## Myosin-11 (MYH11), Gallus gallus

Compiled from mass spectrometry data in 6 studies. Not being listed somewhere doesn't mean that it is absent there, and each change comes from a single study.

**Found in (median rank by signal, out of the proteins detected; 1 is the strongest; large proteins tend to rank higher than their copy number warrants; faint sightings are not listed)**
bursa of Fabricius (Gallus gallus with Reticuloendotheliosis virus); #6 of 5600 (1 study)
liver; #560 of 3300 (2 studies, 400 to 710)
breast muscle; #520 of 1300 (1 study)
midbrain; #1400 of 5800 (1 study)

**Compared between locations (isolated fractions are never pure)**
Gallus gallus embryo cells | migrasomes (trypsin) vs cell body | 4.3x higher (n=2)